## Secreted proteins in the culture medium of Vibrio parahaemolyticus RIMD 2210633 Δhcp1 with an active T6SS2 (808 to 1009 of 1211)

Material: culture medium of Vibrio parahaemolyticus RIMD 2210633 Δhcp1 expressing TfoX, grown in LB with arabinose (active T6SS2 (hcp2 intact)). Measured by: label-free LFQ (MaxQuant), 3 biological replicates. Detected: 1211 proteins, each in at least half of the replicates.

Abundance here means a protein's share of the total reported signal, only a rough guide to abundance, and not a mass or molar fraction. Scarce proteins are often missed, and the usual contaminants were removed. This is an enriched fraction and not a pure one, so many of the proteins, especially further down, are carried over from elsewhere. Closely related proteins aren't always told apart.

rank,symbol,accession,protein,abundance (ppm),seen in
808,VP2620,Q87LJ2,DUF4426 domain-containing protein,36,3/3
809,mnmA,Q87QL9,tRNA-specific 2-thiouridylase MnmA,35,3/3
810,VP2174,Q87MQ7,Putative regulatory protein,35,3/3
811,VPA1463,Q87G54,Lcl C-terminal domain-containing protein,35,3/3
812,VP0767,Q87RL1,Flagellar protein FlgT,35,3/3
813,VPA0383,Q87J70,Cupin_7 domain-containing protein,35,3/3
814,ychF,Q87RP0,Ribosome-binding ATPase YchF,35,2/3
815,VP1635,Q87P83,Putative outer membrane protein,34,3/3
816,VP2522,Q87LT9,Quinolinate phosphoribosyltransferase [decarboxylating],34,3/3
817,rpsE,Q87SZ6,Small ribosomal subunit protein uS5,34,3/3
818,VPA0972,Q87HJ1,Thioredoxin 2,33,3/3
819,VP1032,Q87QW7,DNA-binding response regulator TorR,33,3/3
820,VPA1493,Q87G24,Endopeptidase La,33,3/3
821,nutA,P22848,5'-nucleotidase,33,3/3
822,VPA1465,Q87G52,P/Homo B domain-containing protein,33,3/3
823,VP2334,Q87MC2,Inner membrane protein,33,3/3
824,VP0868,Q87RC9,Putative outer membrane lipoprotein Slp,33,3/3
825,VP1767,Q87NV1,BIG2 domain-containing protein,32,3/3
826,VP2621,Q87LJ1,dITP/XTP pyrophosphatase,32,3/3
827,cysQ,Q87TC6,"3(2),5-bisphosphate nucleotidase CysQ",32,3/3
828,msrA,Q87SW6,Peptide methionine sulfoxide reductase MsrA,32,3/3
829,VPA0935,Q87HM8,Zn_protease domain-containing protein,32,3/3
830,hisC,Q87QL0,Histidinol-phosphate aminotransferase,32,3/3
831,nrfA,Q87ND9,Cytochrome c-552,32,3/3
832,mnmG,Q87K98,tRNA uridine 5-carboxymethylaminomethyl modification enzyme MnmG,31,3/3
833,VP1477,Q87PM4,DNA ligase,31,3/3
834,VPA0379,Q87J74,Putative nucleoprotein/polynucleotide-associated enzyme,31,3/3
835,thrB,Q87SC9,Homoserine kinase,31,3/3
836,VPA1015,Q87HF0,Putative succinate dehydrogenase subunit Sdh,31,3/3
837,VP0753,Q87RM5,GumN protein,31,3/3
838,VP1771,Q87NU7,4-aminobutyrate aminotransferase,31,3/3
839,VPA1132,Q87H33,DUF1840 domain-containing protein,30,3/3
840,VPA1656,Q87FM3,Ferric vibrioferrin receptor,30,3/3
841,panB,Q87LV2,3-methyl-2-oxobutanoate hydroxymethyltransferase,30,3/3
842,VP2990,Q87KI7,Putative uroporphyrin-III C-methyltransferase,30,3/3
843,ihfA,Q87Q56,Integration host factor subunit alpha,29,3/3
844,VP1608,Q87PA9,GAF domain-containing protein,29,3/3
845,VPA1243,Q87GS2,Putative cytosine deaminase,29,3/3
846,VP0860,Q87RD7,Histidine triad family protein,29,3/3
847,VPA1192,Q87GX3,Putative deoxycytidylate deaminase,29,3/3
848,dapE,Q87MI6,Succinyl-diaminopimelate desuccinylase,29,3/3
849,VP0166,Q87TA4,Putative TolR,29,3/3
850,VP2369,Q87M89,Murein hydrolase A,28,3/3
851,rpoS,Q87LQ8,RNA polymerase sigma factor RpoS,28,3/3
852,VP0434,Q87SI9,Z-ring associated protein G,28,3/3
853,purK,Q87KE0,N5-carboxyaminoimidazole ribonucleotide synthase,28,3/3
854,fadB,Q87TN9,Fatty acid oxidation complex subunit alpha,28,3/3
855,rpsP,Q87LS8,Small ribosomal subunit protein bS16,28,3/3
856,VP0667,Q87RV9,DUF3622 domain-containing protein,28,3/3
857,darP,Q87LD5,Dual-action ribosomal maturation protein DarP,28,3/3
858,VPA0680,Q87IC6,Arylsulfatase,27,3/3
859,VPA0429,Q87J24,Putative_PNPOx domain-containing protein,27,3/3
860,VP2197,Q87MN5,FMN_red domain-containing protein,27,3/3
861,VP1053,Q87QU6,"Cytochrome d ubiquinol oxidase, subunit I",27,3/3
862,VP0708,Q87RR9,"D,D-heptose 1,7-bisphosphate phosphatase",27,3/3
863,VP2702,Q87LB0,MSHA biogenesis protein MshN,27,3/3
864,hscA,Q87S24,Chaperone protein HscA homolog,27,3/3
865,VP0224,Q87T46,Putative dTDP-4-dehydrorhamnose reductase,27,3/3
866,cysJ,Q87L90,Sulfite reductase [NADPH] flavoprotein alpha-component,27,3/3
867,VP2205,Q87MM6,Phosphohistidine phosphatase,27,3/3
868,VPA1230,Q87GT5,Glyceraldehyde-3-phosphate dehydrogenase,26,3/3
869,VP0944,Q87R54,Putative outer membrane protein,26,3/3
870,tgt,Q87S36,Queuine tRNA-ribosyltransferase,26,3/3
871,VP2046,Q87N29,PTS system glucose-specific EIICB component,26,3/3
872,VPA0405,Q87J48,Peptidase_M14 domain-containing protein,26,3/3
873,surE,Q87LQ5,5'-nucleotidase SurE,26,3/3
874,VP2158,Q87MS3,Putative glucose-6-phosphate 1-epimerase,26,3/3
875,VP0468,Q87SF6,Mutator MutT protein,26,3/3
876,flgJ,Q9X9J3,Peptidoglycan hydrolase FlgJ,26,3/3
877,VP1084,Q87QR5,Multi-ubiquitin domain-containing protein,26,3/3
878,VP2152,Q87MS9,Protease 4,25,3/3
879,pdxB,Q87MN8,Erythronate-4-phosphate dehydrogenase,25,3/3
880,VP1301,Q87Q49,Exodeoxyribonuclease I,25,3/3
881,VP1009,Q87QY9,UPF0319 protein VP1009,25,3/3
882,gph,Q87L12,Phosphoglycolate phosphatase,25,3/3
883,atpF,Q87KA4,ATP synthase subunit b,25,3/3
884,truD,Q87LQ4,tRNA pseudouridine synthase D,25,3/3
885,menC,Q87R66,o-succinylbenzoate synthase,25,3/3
886,nqrF,Q9LCJ0,Na(+)-translocating NADH-quinone reductase subunit F,25,3/3
887,VP0316,Q87SV6,Thiamine-binding periplasmic protein,25,3/3
888,VP1802,Q87NR6,SIR2-like domain-containing protein,24,3/3
889,nqrC,Q87MA8,Na(+)-translocating NADH-quinone reductase subunit C,24,3/3
890,ispG,Q87S16,4-hydroxy-3-methylbut-2-en-1-yl diphosphate synthase (flavodoxin),24,3/3
891,bamD,Q87S66,Outer membrane protein assembly factor BamD,24,3/3
892,VP1644,Q87P74,PrpE protein,24,3/3
893,VP0446,Q87SH7,Putative hemolysin,24,3/3
894,VP2093,Q87MY3,Molybdenum cofactor biosynthesis protein D,24,3/3
895,VPA1070,Q87H95,Lipoprotein,24,3/3
896,VP0625,Q87RZ9,DUF6795 domain-containing protein,24,3/3
897,VP1043,Q87QV7,Zn_protease domain-containing protein,23,3/3
898,VP1941,Q87NC7,Putative carboxynorspermidine dehydrogenase,23,3/3
899,VPA1042,Q87HC3,Lipoprotein,23,2/3
900,VP0252,Q87T18,"Transcriptional repressor, LacI family",23,3/3
901,VP1508,Q87PJ4,DUF3305 domain-containing protein,23,3/3
902,VPA1685,Q87FJ4,Putative lactoylglutathione lyase,23,3/3
903,metK,Q87LK6,S-adenosylmethionine synthase,23,3/3
904,kdsB,Q87R14,3-deoxy-manno-octulosonate cytidylyltransferase,23,3/3
905,VPA0825,Q87HY1,Putative phosphoglycerate transport regulatory protein PgtC,23,3/3
906,VP1003,Q87QZ5,Exodeoxyribonuclease III,22,3/3
907,lpxA,Q87ME9,Acyl-[acyl-carrier-protein]--UDP-N-acetylglucosamine O-acyltransferase,22,3/3
908,ispF,Q87LQ3,"2-C-methyl-D-erythritol 2,4-cyclodiphosphate synthase",22,3/3
909,VP1348,Q87Q02,"Peptidase, M20A family",22,3/3
910,VP0409,Q87SL4,Putative beta-ketoadipate enol-lactone hydrolase,22,3/3
911,hisI,Q87QK5,Histidine biosynthesis bifunctional protein HisIE,22,3/3
912,rho,Q87KH7,Transcription termination factor Rho,22,3/3
913,VP2684,Q87LC8,TldD protein,22,3/3
914,VPA1470,Q87G47,LysM domain-containing protein,22,3/3
915,VP1480,Q87PM2,"Riboflavin synthase, alpha chain",22,3/3
916,VPA0885,Q87HS1,DamX-related protein,22,3/3
917,flaE,Q9ZBA2,Polar flagellin E,21,3/3
918,prfC,Q87M18,Peptide chain release factor 3,21,3/3
919,VP0220,Q87T50,OtnA protein,21,3/3
920,purN,Q87MG9,Phosphoribosylglycinamide formyltransferase,21,3/3
921,VP0898,Q87R99,Hypothetical lipoprotein,21,3/3
922,VP0019,Q87TQ0,Valine-pyruvate aminotransferase,21,3/3
923,VPA1683,Q87FJ6,Alkyl hydroperoxide reductase C,21,3/3
924,tyrS1,Q87J85,Tyrosine--tRNA ligase 1,21,3/3
925,VPA0178,Q87JS0,DUF469 domain-containing protein,21,3/3
926,mpl,Q87SV8,"UDP-N-acetylmuramate--L-alanyl-gamma-D-glutamyl-meso-2,6-diaminoheptandioate ligase",21,3/3
927,VP0873,Q87RC4,Cell division inhibitor MinD,21,3/3
928,VP0103,Q87TG7,Uncharacterized protein,21,3/3
929,VPA0144,Q87JV4,D-lactate dehydrogenase,21,3/3
930,VP2628,Q87LI4,Membrane-bound lytic murein transglycosylase C,21,3/3
931,VP1541,Q87PG1,Cbb3-type cytochrome c oxidase subunit,20,3/3
932,VP1866,Q87NK2,DUF2947 domain-containing protein,20,3/3
933,VP0232,Q87T38,"Putative carbamoylphosphate synthase large subunit, short form",20,3/3
934,VP0251,Q87T19,Putative cell division protein FtsN,20,3/3
935,purT,Q87Q53,Formate-dependent phosphoribosylglycinamide formyltransferase,20,3/3
936,minC,Q87RC3,Probable septum site-determining protein MinC,20,3/3
937,VPA1148,Q87H17,Putative high-affinity branched-chain amino acid transport ATP-binding protein,20,3/3
938,VP0327,Q87SU5,Octaprenyl-diphosphate synthase,20,3/3
939,rmf,Q87PC4,Ribosome modulation factor,20,3/3
940,VP0426,Q87SJ7,ADP-ribose diphosphatase,20,3/3
941,VP1455,Q87PP6,OMP_b-brl domain-containing protein,20,3/3
942,VP2465,Q87LZ3,Putative RNA-binding protein containing KH domain,20,3/3
943,VP2792,Q87L24,Phosphoribulokinase,19,3/3
944,VPA1051,Q87HB4,Putative glutathione S-transferase,19,3/3
945,VP1212,Q87QD7,DNA-binding response regulator,19,3/3
946,VP1083,Q87QR6,DNA helicase,19,3/3
947,VPA0444,Q87J11,Peptidoglycan binding-like domain-containing protein,19,3/3
948,VP0088,Q87TI1,DUF883 domain-containing protein,19,3/3
949,rnd,Q87RC6,Ribonuclease D,19,3/3
950,VP0028,Q87TP1,Zinc-binding alcohol dehydrogenase,19,3/3
951,VP1535,Q87PG7,Putative stress protein,19,3/3
952,VP0628,Q87RZ6,Amidohydro_3 domain-containing protein,19,3/3
953,VP2011,Q87N63,"Tetrathionate reductase, subunit B",19,3/3
954,VP0680,Q87RU6,"Riboflavin synthase, alpha subunit",19,3/3
955,btuB,Q87KN9,Vitamin B12 transporter BtuB,18,3/3
956,fabH2,Q87HJ2,Beta-ketoacyl-[acyl-carrier-protein] synthase III 2,18,3/3
957,VP1945,Q87NC3,"Transcriptional regulator, LuxR family",18,3/3
958,VPA0209,Q87JN9,Hexapeptide-repeat containing-acetyltransferase,18,3/3
959,purF,Q87MP6,Amidophosphoribosyltransferase,18,3/3
960,aroC,Q87MM9,Chorismate synthase,18,3/3
961,cyaY,Q87KJ1,Iron-sulfur cluster assembly protein CyaY,18,3/3
962,VP3031,Q87KE6,"Carbonic anhydrase, family 3",17,3/3
963,VP0133,Q87TD7,General secretion pathway protein D,17,3/3
964,VPA0418,Q87J35,DUF1496 domain-containing protein,17,2/3
965,hemL,Q87LY3,"Glutamate-1-semialdehyde 2,1-aminomutase",17,3/3
966,VPA1527,Q87FZ3,Probable phosphatase VPA1527,17,3/3
967,VPA0648,Q87IF8,Putative DOPA-dioxygenase-related protein,17,3/3
968,VPA1641,Q87FN7,Putative maltogenic amylase,17,3/3
969,VP0020,Q87TP9,Alpha-amylase,17,3/3
970,argE,P59601,Acetylornithine deacetylase,17,3/3
971,VP1510,Q87PJ2,Iron-sulfur cluster-binding protein,17,3/3
972,VP2450,Q87M08,"Transcriptional regulator, MarR family",17,3/3
973,VP0646,Q87RY0,UPF0125 protein VP0646,17,3/3
974,dusA,Q87L85,tRNA-dihydrouridine(20/20a) synthase,17,3/3
975,rimM,Q87LS9,Ribosome maturation factor RimM,17,3/3
976,VP1813,Q87NQ5,Orphan protein,17,3/3
977,VPA0298,Q87JF5,"PTS system, fructose-specific IIA component",17,3/3
978,VPA1156,Q87H09,"Electron transfer flavoprotein, beta-subunit",17,3/3
979,VPA1595,Q87FT3,Putative prolyl aminopeptidase,17,3/3
980,ubiK,Q87TN3,Ubiquinone biosynthesis accessory factor UbiK,17,3/3
981,VP1752,Q87NW6,Putative fimbrial biogenesis and twitching motility protein,17,3/3
982,VP2765,Q87L50,Cystathionine gamma-synthase,16,3/3
983,VPA0642,Q87IG4,Putative glutathione S-transferase,16,3/3
984,VP3056,Q87KC1,Putative periplasmic protein,16,3/3
985,miaB,Q87RP4,tRNA-2-methylthio-N(6)-dimethylallyladenosine synthase,16,3/3
986,VP1081,Q87QR8,Uncharacterized protein,16,3/3
987,VP1182,Q87QG7,Cystathionine beta-lyase,16,3/3
988,cheB,Q87MK5,Protein-glutamate methylesterase/protein-glutamine glutaminase,16,3/3
989,hisB,Q87QK9,Histidine biosynthesis bifunctional protein HisB,16,3/3
990,VPA0646,Q87IG0,"Putative pyruvate dehydrogenase E1 component, beta subunit",16,3/3
991,VPA0083,Q87K15,2-dehydro-3-deoxy-phosphogluconate aldolase,16,3/3
992,VP1313,Q87Q37,SAM-dependent methyltransferase,16,3/3
993,tpm,Q87Q54,Thiopurine S-methyltransferase,16,3/3
994,VPA0695,Q87IB1,Accessory colonization factor AcfA,16,2/3
995,VP0216,Q87T54,Caps_synth_GfcC domain-containing protein,16,3/3
996,VP1335,Q87Q15,Probable dihydrodipicolinate synthetase,15,3/3
997,VP2015,Q87N60,Putative cytochrome c,15,3/3
998,VP2950,Q87KM7,Flagellar protein FliL,15,3/3
999,metJ,Q87L49,Met repressor,15,3/3
1000,VP2392,Q87M66,Methionyl-tRNA synthetase-related protein,15,3/3
1001,VP2899,Q87KS7,Peptidyl-prolyl cis-trans isomerase,15,3/3
1002,VP1179,Q87QH0,DNA-3-methyladenine glycosidase I,15,3/3
1003,VPA1461,Q87G56,Phosphate-binding protein,15,3/3
1004,VP1842,Q87NM6,RelB protein,15,3/3
1005,flgI2,Q9X9J4,Flagellar P-ring protein 2,15,3/3
1006,recA,Q87LR1,Protein RecA,15,3/3
1007,queF,Q87RS6,NADPH-dependent 7-cyano-7-deazaguanine reductase,15,3/3
1008,VP1156,Q87QJ3,DNA-binding protein inhibitor Id-2-related protein,15,3/3
1009,VP2866,Q87KV9,"Transcriptional regulator, LuxR family",15,3/3